Cdkal1 (tRNA-t(6)A37 methylthiotransferase) in Rattus norvegicus

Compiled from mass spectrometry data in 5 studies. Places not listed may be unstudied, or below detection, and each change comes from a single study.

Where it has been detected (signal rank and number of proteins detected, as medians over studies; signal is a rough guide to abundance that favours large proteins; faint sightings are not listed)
  R28 cells	#2400 of 4200 (1 study)
  heart primordium	#4500 of 7200 (1 study)
  primitive heart tube	#4500 of 7100 (1 study)
  neurointermediate lobe of pituitary	#5300 of 7800 (1 study)
  INS-1E cells	#6800 of 10000 (1 study)

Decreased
  membrane-enriched fraction of rat L6 myoblast cell line differentiated into myotubes; 3 days of differentiation vs undifferentiated myoblasts: 1.8-fold (n=3)
  membrane-enriched fraction of rat L6 myoblast cell line differentiated into myotubes; 7-day myotubes vs undifferentiated myoblasts: 1.9-fold (n=3)

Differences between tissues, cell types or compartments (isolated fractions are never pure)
  Rattus norvegicus INS-1E cells; membrane fraction vs total lysate: 2.2-fold higher (n=3)